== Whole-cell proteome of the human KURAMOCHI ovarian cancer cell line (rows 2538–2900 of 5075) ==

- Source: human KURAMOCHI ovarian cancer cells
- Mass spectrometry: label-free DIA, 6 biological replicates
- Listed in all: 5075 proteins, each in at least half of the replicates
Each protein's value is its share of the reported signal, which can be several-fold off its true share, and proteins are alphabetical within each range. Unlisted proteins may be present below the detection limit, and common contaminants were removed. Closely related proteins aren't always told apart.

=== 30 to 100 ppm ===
AARSD1; ABAT; ABI2; ABRACL; ABRAXAS2; ACAD8; ACO1; ACP6; ACSL1; ACTR1A; ACYP1; ADA; ADPGK; AHCTF1; AIG1; AKT1; ALG8; ANK1; AP3M1; APIP.
ARFGEF1; ARFIP1; ARIH1; ARPP19; ARRB1; ASH2L; ASL; ASMTL; ATG16L1; ATG7; BCL2L13; BCL7C; BRK1; C12orf57; C3; C8orf33; CAMK2D; CAVIN2; CBS; CD81.
CDC123; CDKN2AIP; CHD1L; CHMP4A; CHP1; CLASP2; CLPTM1; CNOT2; CNPY3; CNTNAP1; COG2; COG7; COMT; COPS5; COX20; COX6C; CRB2; CREB1; CSNK1D; CSTF2.
CWF19L1; DCAF13; DCBLD2; DCLK2; DHRS4; DHTKD1; DHX16; DMAC1; DNAJA2; DNMT1; DPH5; DPP9; DTX3L; ECE1; EIF2D; ENOPH1; ERAL1; ERAP1; ETFRF1; EXOC7.
EXOC8; EXOSC8; EXOSC9; EXTL2; FABP3; FAF1; FAM98A; FIP1L1; FTO; FUCA2; FXR2; GATC; GATM; GCAT; GGA2; GGH; GIGYF2; GLG1; GLRX5; GMDS.
GNAQ; GNE; GOLGA2; GOLGA3; GOLGA5; GOLGA7; GPR89A/GPR89B; GRB10; GSK3B; GTF2B; HAX1; HEATR1; HEBP2; HECTD1; HINT3; HSD17B11; HSD17B8; HTATSF1; IER3IP1; IGF2R.
IGFBP2; IKBIP; ILKAP; INO80; IRF2BPL; ISCA1; ITM2B; ITPK1; JPT1; KEAP1; KIF11; KIF1C/KIF1B/KIF1A; KIF23; KPNA1; KPNA4; KRI1; KRR1; L1CAM; LAMTOR3; LAMTOR5.
LARP4B; LIMA1; LMF2; LMO7; LRP1; LRWD1; LTBP4; LYPLA2; LYRM7; LZTFL1; MAN1B1; MAP2K2; MARCHF5; MBD3; MDN1; MECP2; MMGT1; MON2; MPDZ; MROH1.
MRPL15; MRPL2; MRPL39; MRPL4; MRPL40; MRPL46; MRPL48; MRPS11; MRPS30; MSTO1; MTA3; MTERF3; MTR; MTREX; MVD; NAPG; NAT14; NCAPG; NCAPH; NCK2.
NDC1; NDUFA9; NDUFB3; NDUFB8; NDUFC2; NEMF; NENF; NFS1; NFU1; NIBAN1; NIP7; NME3; NMI; NMNAT1; NOL7; NOL9; NOP14; NSUN5; NUBP1; NUBP2.
NUDT16; NUMBL; NUP35; NUP62; OCIAD1; OCRL; OSBPL9; OSGEPL1; OXSR1; P3H4; PACS1; PALS1; PAPOLA; PDCD11; PDE12; PDHX; PHIP; PHLDB1; PHYKPL; PIGS.
PLCG2; PLS1; POGZ; POLD2; POLDIP3; POLR1E; POLR2H; PPFIA1; PPP6R1; PRCP; PRKACA/PRKACB; PRKAG1; PRKAR2B; PRPF38A; PRPF38B; PRTFDC1; PTER; PTGR2; PTPN12; PTPN14.
PURB; PUS1; PYM1; QTRT1; RAB12; RAB34; RAB5B; RABEPK; RABGGTB; RAD21; RANBP9; RB1; RBM26; RCC1L; RHOG; RIOX2; RNASEH2C; RNF213; RNF31; RPAP3.
RPP30; RPRD1A; RPS6KA3; RRP1; RRP12; RRS1; RSF1; RTF1; S100A16; SAMD9; SART1; SF3A2; SFXN2; SH3BP4; SIN3A; SIRT5; SKIC3; SLC12A4; SLC25A33; SMAP1.
SMARCC1; SMARCC2; SMCHD1; SMNDC1; SMPD4; SMU1; SMYD5; SNAP29; SNTB2; SNX9; SORBS1; SORBS2; SORBS3; SRP54; SRPK2; SSU72; STAMBP; STK38L; STUB1; STX17.
STXBP1; SULF1; TAF15; TBC1D13; TBC1D15; TBC1D5; TBL3; TCAF1; TGFB1I1; THOC2; THOC3; TIMM9; TK1; TLE1; TMED2; TMEM192; TMEM87A; TMOD1; TMX3; TNIK.
TNS3; TP53I3; TRIM38; TRIP11; TRNT1; TTYH3; TUBA8; TUBG1; TXLNA; TXNL1; UBA7; UBE2G1; UBE2L6; UBE2Q1; UBE2T; UBXN4; UNC119B; UQCC2; USP19; USP25.
UTP18; VAMP2; VAMP3; VAMP8; VEZT; VPS36; VPS4A; VRK1; WBP2; WDFY1; WDR44; WDR5; WIPF2; XPNPEP3; XPO4; XPOT; YIPF3; YKT6; ZFAND6; ZNF185.
ZNF428; ZNF512; ZNF598.